== Bronchoalveolar lavage fluid proteome of global Thbs1 knockout mice infected with Pseudomonas aeruginosa (rows 1–257 of 1028) ==

Mice lacking thrombospondin-1 in all tissues were infected intratracheally with Pseudomonas aeruginosa, and bronchoalveolar lavage fluid was collected 20 hours later. Thrombospondin-1 is a matricellular glycoprotein released by platelets and other cells that influences matrix assembly, TGF-beta activation and inflammation.

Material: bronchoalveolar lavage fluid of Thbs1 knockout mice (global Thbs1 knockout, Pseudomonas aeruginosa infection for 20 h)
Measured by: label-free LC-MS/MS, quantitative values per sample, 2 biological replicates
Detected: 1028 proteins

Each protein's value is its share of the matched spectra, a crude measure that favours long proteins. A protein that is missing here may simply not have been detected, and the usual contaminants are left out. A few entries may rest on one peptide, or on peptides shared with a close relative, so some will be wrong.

Alb (Albumin) [P07724]: 190000 ppm; Tf (Serotransferrin) [Q921I1]: 43000 ppm; Pzp (Pregnancy zone protein) [Q61838]: 27000 ppm; Serpina1c (Alpha-1-antitrypsin 1-3) [Q00896]: 26000 ppm; Serpina1a (Alpha-1-antitrypsin 1-1) [P07758]: 26000 ppm; C3 (Complement C3) [P01027]: 26000 ppm; Serpina1d (Alpha-1-antitrypsin 1-4) [Q00897]: 25000 ppm; Serpina1b (Alpha-1-antitrypsin 1-2) [P22599]: 21000 ppm; Mug1 (Murinoglobulin-1) [P28665]: 16000 ppm.
Gc (Vitamin D-binding protein) [P21614]: 14000 ppm; Plg (Plasminogen) [P20918]: 12000 ppm; Serpina1e (Alpha-1-antitrypsin 1-5) [Q00898]: 12000 ppm; Serpina3k (Serine protease inhibitor A3K) [P07759]: 10000 ppm; Hpx (Hemopexin) [Q91X72]: 10000 ppm; Cfh (Complement factor H) [P06909]: 10000 ppm; Cp (Ceruloplasmin) [Q61147]: 9100 ppm; Kng1 (Kininogen-1) [O08677]: 8600 ppm; Ltf (Lactotransferrin) [P08071]: 8300 ppm.
Serpina3m (Serine protease inhibitor A3M) [Q03734]: 7900 ppm; Ces1c (Carboxylesterase 1C) [P23953]: 7200 ppm; Fn1 (Fibronectin) [P11276]: 6400 ppm; Ahsg (Alpha-2-HS-glycoprotein) [P29699]: 6200 ppm; Itih4 (Inter alpha-trypsin inhibitor, heavy chain 4) [A6X935]: 6100 ppm; Mug2 (Murinoglobulin-2) [P28666]: 5900 ppm; Gsn (Gelsolin) [P13020]: 5900 ppm; Actg1 (Actin, cytoplasmic 2) [P63260]: 5600 ppm; Serpina3n (Serine protease inhibitor A3N) [Q91WP6]: 5300 ppm.
Serpina3c (Serine protease inhibitor A3C) [P29621]: 4800 ppm; Apoh (Beta-2-glycoprotein 1) [Q01339]: 4500 ppm; Apoa1 (Apolipoprotein A-I) [Q00623]: 4500 ppm; Actc1 (Actin, alpha cardiac muscle 1) [P68033]: 4100 ppm; Ighm (Immunoglobulin heavy constant mu) [P01872]: 4100 ppm; Apob (Apolipoprotein B-100) [E9Q414]: 4000 ppm; Itih1 (Inter-alpha-trypsin inhibitor heavy chain H1) [Q61702]: 4000 ppm; C5 (Complement C5) [P06684]: 4000 ppm; F2 (Prothrombin) [P19221]: 3900 ppm.
Cfi (Complement factor I) [Q61129]: 3900 ppm; Cfb (Complement factor B) [P04186]: 3800 ppm; Igkc (Immunoglobulin kappa constant) [P01837]: 3600 ppm; Hbb-b1 (Hemoglobin subunit beta-1) [P02088]: 3400 ppm; Inhca (Inhibitor of carbonic anhydrase) [Q9DBD0]: 3400 ppm; C4b (Complement C4-B) [P01029]: 3300 ppm; Flna (Filamin-A) [Q8BTM8]: 3200 ppm; Serpinc1 (Antithrombin-III) [P32261]: 3100 ppm; Aldh1a1 (Aldehyde dehydrogenase 1A1) [P24549]: 3100 ppm.
Vim (Vimentin) [P20152]: 3100 ppm; Afm (Afamin) [O89020]: 3000 ppm; Ttr (Transthyretin) [P07309]: 2900 ppm; P03987 (Ig gamma-3 chain C region): 2900 ppm; S100a9 (Protein S100-A9) [P31725]: 2800 ppm; Plec (Plectin) [Q9QXS1]: 2800 ppm; Myh9 (Myosin-9) [Q8VDD5]: 2700 ppm; Ighg1 (Ig gamma-1 chain C region, membrane-bound form) [P01869]: 2700 ppm; Hba (Hemoglobin subunit alpha) [P01942]: 2700 ppm.
Vtn (Vitronectin) [P29788]: 2700 ppm; Ngp (Neutrophilic granule protein) [O08692]: 2600 ppm; Krt8 (Keratin, type II cytoskeletal 8) [P11679]: 2500 ppm; sp.K22E.HUMAN.: 2300 ppm; Klkb1 (Plasma kallikrein) [P26262]: 2300 ppm; Qsox1 (Sulfhydryl oxidase 1) [Q8BND5]: 2300 ppm; Serpinf2 (Alpha-2-antiplasmin) [Q61247]: 2300 ppm; Itih2 (Inter-alpha-trypsin inhibitor heavy chain H2) [Q61703]: 2200 ppm; Selenbp1 (Methanethiol oxidase) [P17563]: 2200 ppm.
H2-Q10 (H-2 class I histocompatibility antigen, Q10 alpha chain) [P01898]: 2100 ppm; Lifr (Leukemia inhibitory factor receptor) [P42703]: 2100 ppm; H2bc14 (Histone H2B type 1-M) [P10854]: 2100 ppm; Tln1 (Talin-1) [P26039]: 2100 ppm; P01864 (Ig gamma-2A chain C region secreted form): 2100 ppm; F13b (Coagulation factor XIII B chain) [Q07968]: 2000 ppm; Anxa1 (Annexin A1) [P10107]: 2000 ppm; Ighg2b (Immunoglobulin heavy constant gamma 2B) [P01867]: 2000 ppm; C8b (Complement component C8 beta chain) [Q8BH35]: 2000 ppm.
Clu (Clusterin) [Q06890]: 1900 ppm; C8a (Complement component C8 alpha chain) [Q8K182]: 1900 ppm; Gpld1 (Phosphatidylinositol-glycan-specific phospholipase D) [O70362]: 1900 ppm; C9 (Complement component C9) [P06683]: 1900 ppm; H1-3 (Histone H1.3) [P43277]: 1900 ppm; Chil3 (Chitinase-like protein 3) [O35744]: 1900 ppm; Hp (Haptoglobin) [Q61646]: 1900 ppm; Aldh1a7 (Aldehyde dehydrogenase, cytosolic 1) [O35945]: 1900 ppm; Egfr (Epidermal growth factor receptor) [Q01279]: 1800 ppm.
A1bg (Alpha-1B-glycoprotein) [Q19LI2]: 1800 ppm; F12 (Coagulation factor XII) [Q80YC5]: 1700 ppm; Tubb4b (Tubulin beta-4B chain) [P68372]: 1700 ppm; Sftpa1 (Pulmonary surfactant-associated protein A) [P35242]: 1700 ppm; H4c1 (Histone H4) [P62806]: 1700 ppm; Hrg (Histidine-rich glycoprotein) [Q9ESB3]: 1700 ppm; Mmp9 (Matrix metalloproteinase-9) [P41245]: 1600 ppm; Fgg (Fibrinogen gamma chain) [Q8VCM7]: 1600 ppm; Fgb (Fibrinogen beta chain) [Q8K0E8]: 1600 ppm.
Pkm (Pyruvate kinase PKM) [P52480]: 1600 ppm; Tubb5 (Tubulin beta-5 chain) [P99024]: 1600 ppm; Krt18 (Keratin, type I cytoskeletal 18) [P05784]: 1600 ppm; H1-4 (Histone H1.4) [P43274]: 1600 ppm; Prdx6 (Peroxiredoxin-6) [O08709]: 1500 ppm; Lcp1 (Plastin-2) [Q61233]: 1500 ppm; Krt7 (Keratin, type II cytoskeletal 7) [Q9DCV7]: 1500 ppm; Azgp1 (Zinc-alpha-2-glycoprotein) [Q64726]: 1500 ppm; Apoe (Apolipoprotein E) [P08226]: 1400 ppm.
Tkt (Transketolase) [P40142]: 1400 ppm; Serpina6 (Corticosteroid-binding globulin) [Q06770]: 1400 ppm; Actn1 (Alpha-actinin-1) [Q7TPR4]: 1400 ppm; Mpo (Myeloperoxidase) [P11247]: 1400 ppm; Hspa8 (Heat shock cognate 71 kDa protein) [P63017]: 1400 ppm; Itih3 (Inter-alpha-trypsin inhibitor heavy chain H3) [Q61704]: 1400 ppm; A2m (Alpha-2-macroglobulin-P) [Q6GQT1]: 1400 ppm; Vcl (Vinculin) [Q64727]: 1300 ppm; Gapdh (Glyceraldehyde-3-phosphate dehydrogenase) [P16858]: 1300 ppm.
Anxa5 (Annexin A5) [P48036]: 1300 ppm; Chil4 (Chitinase-like protein 4) [Q91Z98]: 1300 ppm; Fga (Fibrinogen alpha chain) [E9PV24]: 1200 ppm; Eno1 (Alpha-enolase) [P17182]: 1200 ppm; Apoa4 (Apolipoprotein A-IV) [P06728]: 1200 ppm; Serping1 (Plasma protease C1 inhibitor) [P97290]: 1200 ppm; Gsto1 (Glutathione S-transferase omega-1) [O09131]: 1200 ppm; Serpind1 (Heparin cofactor 2) [P49182]: 1100 ppm; Pgd (6-phosphogluconate dehydrogenase, decarboxylating) [Q9DCD0]: 1100 ppm.
Ambp (Protein AMBP) [Q07456]: 1100 ppm; Hsp90ab1 (Heat shock protein HSP 90-beta) [P11499]: 1100 ppm; H2ac4 (Histone H2A type 1-B) [C0HKE1]: 1100 ppm; Gpx3 (Glutathione peroxidase 3) [P46412]: 1100 ppm; Msn (Moesin) [P26041]: 1000 ppm; Cd5l (CD5 antigen-like) [Q9QWK4]: 1000 ppm; Sftpd (Pulmonary surfactant-associated protein D) [P50404]: 1000 ppm; Myh14 (Myosin-14) [Q6URW6]: 1000 ppm; Cbr2 (Carbonyl reductase [NADPH] 2) [P08074]: 1000 ppm.
Cpn2 (Carboxypeptidase N subunit 2) [Q9DBB9]: 1000 ppm; Chi3l1 (Chitinase-3-like protein 1) [Q61362]: 1000 ppm; Cpn1 (Carboxypeptidase N catalytic chain) [Q9JJN5]: 1000 ppm; F10 (Coagulation factor X) [O88947]: 1000 ppm; Eef2 (Elongation factor 2) [P58252]: 980 ppm; Gstm1 (Glutathione S-transferase Mu 1) [P10649]: 980 ppm; H1-5 (Histone H1.5) [P43276]: 970 ppm; Rbp4 (Retinol-binding protein 4) [Q00724]: 970 ppm; Igfals (Insulin-like growth factor-binding protein complex acid labile subunit) [P70389]: 970 ppm.
Anxa2 (Annexin A2) [P07356]: 950 ppm; Fetub (Fetuin-B) [Q9QXC1]: 940 ppm; Aldh2 (Aldehyde dehydrogenase, mitochondrial) [P47738]: 940 ppm; Actn4 (Alpha-actinin-4) [P57780]: 920 ppm; Tuba1b (Tubulin alpha-1B chain) [P05213]: 910 ppm; Cfp (Properdin) [P11680]: 910 ppm; Il1rap (Interleukin-1 receptor accessory protein) [Q61730]: 890 ppm; Hgfac (Hepatocyte growth factor activator serine protease) [Q9R098]: 880 ppm; Sptan1 (Spectrin alpha chain, non-erythrocytic 1) [P16546]: 870 ppm.
Ywhaz (14-3-3 protein zeta/delta) [P63101]: 860 ppm; Hsp90aa1 (Heat shock protein HSP 90-alpha) [P07901]: 860 ppm; Retnlg (Resistin-like gamma) [Q8K426]: 840 ppm; Cfd (Complement factor D) [P03953]: 840 ppm; Wdr1 (WD repeat-containing protein 1) [O88342]: 840 ppm; Ldha (L-lactate dehydrogenase A chain) [P06151]: 830 ppm; Hist2h2aa1 (Histone H2A type 2-A) [Q6GSS7]: 830 ppm; Masp2 (Mannan-binding lectin serine protease 2) [Q91WP0]: 800 ppm; Sod3 (Extracellular superoxide dismutase [Cu-Zn]) [O09164]: 800 ppm.
Serpinb1a (Leukocyte elastase inhibitor A) [Q9D154]: 800 ppm; Agt (Angiotensinogen) [P11859]: 800 ppm; Tuba4a (Tubulin alpha-4A chain) [P68368]: 800 ppm; Pfn1 (Profilin-1) [P62962]: 800 ppm; C2 (Complement C2) [P21180]: 780 ppm; Coro1a (Coronin-1A) [O89053]: 770 ppm; F13a1 (Coagulation factor XIII A chain) [Q8BH61]: 750 ppm; Mst1 (Hepatocyte growth factor-like protein) [P26928]: 740 ppm; Cap1 (Adenylyl cyclase-associated protein 1) [P40124]: 740 ppm.
Bpifb1 (BPI fold-containing family B member 1) [Q61114]: 720 ppm; Lyz2 (Lysozyme C-2) [P08905]: 720 ppm; C4bpa (C4b-binding protein) [P08607]: 720 ppm; Prdx1 (Peroxiredoxin-1) [P35700]: 710 ppm; Mbl1 (Mannose-binding protein A) [P39039]: 710 ppm; Aldoa (Fructose-bisphosphate aldolase A) [P05064]: 710 ppm; Mup18 (Major urinary protein 18) [A2BIM8]: 710 ppm; Lta4h (Leukotriene A-4 hydrolase) [P24527]: 710 ppm; Serpina10 (Protein Z-dependent protease inhibitor) [Q8R121]: 710 ppm.
Orm1 (Alpha-1-acid glycoprotein 1) [Q60590]: 690 ppm; Taldo1 (Transaldolase) [Q93092]: 690 ppm; Sod1 (Superoxide dismutase [Cu-Zn]) [P08228]: 680 ppm; Gpi (Glucose-6-phosphate isomerase) [P06745]: 680 ppm; P06330 (Ig heavy chain V region AC38 205.12): 660 ppm; Camp (Cathelicidin antimicrobial peptide) [P51437]: 660 ppm; Saa4 (Serum amyloid A-4 protein) [P31532]: 640 ppm; Hspa5 (Endoplasmic reticulum chaperone BiP) [P20029]: 640 ppm; Mup2 (Major urinary protein 2) [P11589]: 640 ppm.
Pglyrp2 (N-acetylmuramoyl-L-alanine amidase) [Q8VCS0]: 640 ppm; Mmp8 (Neutrophil collagenase) [O70138]: 630 ppm; Adipoq (Adiponectin) [Q60994]: 630 ppm; Lum (Lumican) [P51885]: 630 ppm; Cd177 (CD177 antigen) [Q8R2S8]: 630 ppm; Ppia (Peptidyl-prolyl cis-trans isomerase A) [P17742]: 630 ppm; Pnp (Purine nucleoside phosphorylase) [P23492]: 610 ppm; Lcat (Phosphatidylcholine-sterol acyltransferase) [P16301]: 610 ppm; G6pdx (Glucose-6-phosphate 1-dehydrogenase X) [Q00612]: 610 ppm.
Cltc (Clathrin heavy chain 1) [Q68FD5]: 600 ppm; Lcn2 (Neutrophil gelatinase-associated lipocalin) [P11672]: 600 ppm; Iqgap1 (Ras GTPase-activating-like protein IQGAP1) [Q9JKF1]: 580 ppm; Ddx21 (Nucleolar RNA helicase 2) [Q9JIK5]: 570 ppm; Uba1 (Ubiquitin-like modifier-activating enzyme 1) [Q02053]: 570 ppm; Cpb2 (Carboxypeptidase B2) [Q9JHH6]: 570 ppm; Eef1a1 (Elongation factor 1-alpha 1) [P10126]: 570 ppm; Anxa3 (Annexin A3) [O35639]: 550 ppm; Gstm2 (Glutathione S-transferase Mu 2) [P15626]: 550 ppm.
Ldhb (L-lactate dehydrogenase B chain) [P16125]: 550 ppm; Serpinf1 (Pigment epithelium-derived factor) [P97298]: 550 ppm; Fbln5 (Fibulin-5) [Q9WVH9]: 550 ppm; Iglc2 (Ig lambda-2 chain C region) [P01844]: 550 ppm; Anxa6 (Annexin A6) [P14824]: 550 ppm; Amy1 (Alpha-amylase 1) [P00687]: 540 ppm; Orm2 (Alpha-1-acid glycoprotein 2) [P07361]: 540 ppm; Gpx1 (Glutathione peroxidase 1) [P11352]: 540 ppm; Habp2 (Factor VII-activating protease) [Q8K0D2]: 540 ppm.
Elane (Neutrophil elastase) [Q3UP87]: 540 ppm; Pgk1 (Phosphoglycerate kinase 1) [P09411]: 540 ppm; Man2b1 (Lysosomal alpha-mannosidase) [O09159]: 520 ppm; Ces1d (Carboxylesterase 1D) [Q8VCT4]: 520 ppm; Anxa4 (Annexin A4) [P97429]: 520 ppm; Arhgdib (Rho GDP-dissociation inhibitor 2) [Q61599]: 510 ppm; Igkv12-41 (Immunoglobulin kappa chain variable 12-41) [P01635]: 510 ppm; Saa1 (Serum amyloid A-1 protein) [P05366]: 510 ppm; Postn (Periostin) [Q62009]: 490 ppm.
Pltp (Phospholipid transfer protein) [P55065]: 490 ppm; P01801 (Ig heavy chain V-III region J606): 490 ppm; Numa1 (Nuclear mitotic apparatus protein 1) [E9Q7G0]: 490 ppm; P01878 (Ig alpha chain C region): 490 ppm; Nolc1 (Nucleolar and coiled-body phosphoprotein 1) [E9Q5C9]: 490 ppm; C8g (Complement component C8 gamma chain) [Q8VCG4]: 490 ppm; Fbln1 (Fibulin-1) [Q08879]: 490 ppm; Sptbn1 (Spectrin beta chain, non-erythrocytic 1) [Q62261]: 490 ppm; Rac2 (Ras-related C3 botulinum toxin substrate 2) [Q05144]: 480 ppm.
Pros1 (Vitamin K-dependent protein S) [Q08761]: 480 ppm; Tcn2 (Transcobalamin-2) [O88968]: 480 ppm; Saa2 (Serum amyloid A-2 protein) [P05367]: 480 ppm; Efemp1 (EGF-containing fibulin-like extracellular matrix protein 1) [Q8BPB5]: 480 ppm; Cyp2f2 (Cytochrome P450 2F2) [P33267]: 480 ppm; Pls3 (Plastin-3) [Q99K51]: 480 ppm; Tfrc (Transferrin receptor protein 1) [Q62351]: 460 ppm; Actr3 (Actin-related protein 3) [Q99JY9]: 460 ppm; Ywhaq (14-3-3 protein theta) [P68254]: 460 ppm.
Ezr (Ezrin) [P26040]: 460 ppm; C1ra (Complement C1r-A subcomponent) [Q8CG16]: 460 ppm; Csf1r (Macrophage colony-stimulating factor 1 receptor) [P09581]: 450 ppm; Ca2 (Carbonic anhydrase 2) [P00920]: 450 ppm; Ace (Angiotensin-converting enzyme) [P09470]: 450 ppm; Jchain (Immunoglobulin J chain) [P01592]: 450 ppm; Prdx2 (Peroxiredoxin-2) [Q61171]: 450 ppm; P01843 (Ig lambda-1 chain C region): 450 ppm; Hsp90b1 (Endoplasmin) [P08113]: 450 ppm.
Gdi2 (Rab GDP dissociation inhibitor beta) [Q61598]: 430 ppm; Mki67 (Proliferation marker protein Ki-67) [E9PVX6]: 430 ppm; Ywhab (14-3-3 protein beta/alpha) [Q9CQV8]: 430 ppm; Ywhag (14-3-3 protein gamma) [P61982]: 430 ppm; P18528 (Ig heavy chain V region 6.96): 430 ppm; Ywhah (14-3-3 protein eta) [P68510]: 430 ppm; Arhgdia (Rho GDP-dissociation inhibitor 1) [Q99PT1]: 430 ppm; Bpifb9a (Vomeromodulin) [Q80XI7]: 430 ppm; Masp1 (Mannan-binding lectin serine protease 1) [P98064]: 410 ppm.
Rps3a (Small ribosomal subunit protein eS1) [P97351]: 410 ppm; Rpl6 (Large ribosomal subunit protein eL6) [P47911]: 410 ppm; Rps3 (Small ribosomal subunit protein uS3) [P62908]: 410 ppm; Sparcl1 (SPARC-like protein 1) [P70663]: 410 ppm; Mbl2 (Mannose-binding protein C) [P41317]: 410 ppm.

The list is dominated by plasma proteins, including immunoglobulin M, apolipoproteins A-I and B-100, and coagulation factors such as prothrombin and factor IX, indicating substantial plasma leakage into the airspaces. Lactotransferrin and fibronectin are also abundant.